## Zea mays A0A804M883, Pyruvate kinase

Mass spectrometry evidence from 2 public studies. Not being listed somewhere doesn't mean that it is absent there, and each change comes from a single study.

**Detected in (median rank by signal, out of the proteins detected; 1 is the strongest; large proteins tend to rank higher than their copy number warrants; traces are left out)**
- root  rank 270 of 1000 (2 studies, 170 to 370)
- leaf  rank 550 of 1400 (2 studies, 340 to 770)

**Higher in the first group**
- leaves of popcorn maize seedlings of the osmotic-tolerant inbred line 1824-2 | PEG osmotic stress vs control in tolerant line | 1.6x (n=3)
- leaves of popcorn maize seedlings of the osmotic-sensitive inbred line 1877-3 | PEG osmotic stress vs control in sensitive line | 2.3x (n=3)